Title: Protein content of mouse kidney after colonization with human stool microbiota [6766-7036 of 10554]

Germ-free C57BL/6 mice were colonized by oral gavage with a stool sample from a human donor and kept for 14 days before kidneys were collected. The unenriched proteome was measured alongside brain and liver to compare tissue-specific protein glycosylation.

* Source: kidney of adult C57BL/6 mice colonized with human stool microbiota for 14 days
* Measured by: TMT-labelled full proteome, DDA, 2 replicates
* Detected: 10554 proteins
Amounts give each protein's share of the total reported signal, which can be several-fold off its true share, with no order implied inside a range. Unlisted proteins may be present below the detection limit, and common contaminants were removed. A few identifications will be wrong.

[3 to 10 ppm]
Aasdhppt; Aatf; Abcb9; Abhd4; Acnat2; Adcy3; Aig1; Aldh1a2; Alg8; Alkbh3; Apba2; Apbb1ip; Appbp2; Ar; Arhgef15; Arrdc1; Asf1a; Atg12; Atp8a2; Bbx; BC034090; Blnk; Blzf1; Bmal1; Brix1; C1qbp.
C1rl; C2cd4c; Cacnb1; Cacng2; Cacng3; Cand2; Carns1; Casp1; Ccdc28a; Ccnl1; Cdh8; Cep250; Chchd10; Chd6; Chmp6; Cib1; Clic6; Clptm1l; Col5a2; Copz2; Cpb2; Crtac1; Crtc2; Csnk1d; Custos; Dapk2.
Dcaf5; Dctpp1; Ddx54; Derpc; Dhrsx; Dhx58; Dnaaf9; Dpy19l3; Eef1akmt2; Eef2k; Eeig1; Egln1; Ehbp1l1; Ehmt1; Elmod1; Eml5; Entpd4; Esrrg; Fads6; Fam151b; Fam217b; Fam3a; Fbxo3; Fkbp10; Flrt1; Fnbp4.
Gabpb1; Galnt16; Get4; Gfra2; Gh1; Gle1; Glipr2; Gm4756; Gmeb1; Gprasp1; Grid2ip; Grk3; Hccs; Hcn2; Hddc2; Helz; Hpf1; Hsf1; Hspa1l; Icmt; Ift25; Ikzf5; Immp2l; Ipo13; Irag1; Itga2b.
Jakmip2; Katnb1; Kcnip4; Kcnq3; Kcnt1; Kctd8; Khdrbs2; Kirrel1; Knop1; Larp6; Ldlr; Lhpp; Limk1; Limk2; Lipt2; Lpcat1; Lrch3; Lxn; Lyrm1; Lysmd1; Mblac1; Mcm3; Mcm5; Mctp1; Mdc1; Med14.
Med15; Med20; Mgrn1; Micall2; Mllt1; Mnat1; Mospd1; Mpv17l2; Mrpl34; Msr1; Mtg2; Mthfr; Mtmr11; Mtmr4; Nbr1; Ncald; Necab3; Nfat5; Npas1; Nrde2; Nsd1; Nt5c1a; Ntmt1; Nyap1; Ogfod2; H-2 class II histocompatibility antigen, A-U beta chain (P06344).
Pak5; Pak6; Pank3; Paqr5; Paxip1; Pdcl; Phlpp1; Pik3ap1; Pld4; Plekha1; Plscr4; Plxdc1; Pofut1; Poglut2; Polr2m; Polr3f; Pou2f1; Prox1; Prpf18; Psmg3; Pstk; Ptpdc1; Pyhin1; Glutaredoxin-like protein C5orf63 homolog (Q9CWB7); Rab25; Ralyl.
Rcl1; Rcor1; Rfc3; Rfc5; Rft1; Rhof; Riok2; Riox1; Rit2; Rnf10; Rnf11; Rnf5; Rps6kb2; Rpusd4; Rrp15; Rspry1; Rundc3a; Samd4b; Sap30bp; Sec11c; Septin10; Setd1a; Shc3; Shisa6; Shprh; Shq1.
Sik2; Sin3b; Slc28a1; Slc35b3; Slc35e1; Slc39a14; Slc43a1; Slc8a3; Smdt1; Snrnp35; Srfbp1; Ss18; Stk32c; Stn1; Strip2; Svip; Syt5; Taf1; Tbc1d20; Tcaf2; Tent4b; Tesk2; Timm10b; Timm22; Tm7sf2; Tm7sf3.
Tmed3; Tmem169; Tmem68; Tmem86a; Tmem94; Tnip1; Tnrc6c; Tpst2; Trappc2; Trim21; Trim46; Trub2; Tsc22d1; Tsen34; Tspan3; Ttbk2; Tut1; Ubp1; Urb2; Vwa1; Wdr54; Wdr74; Wdr75; Wdr83; Whr1; Wnk4.
Yeats4; Yod1; Zc3h7a; Zfand6; Zfpl1; Zgpat; Zhx1; Znf503; Znf687; Znrd2; Zscan26.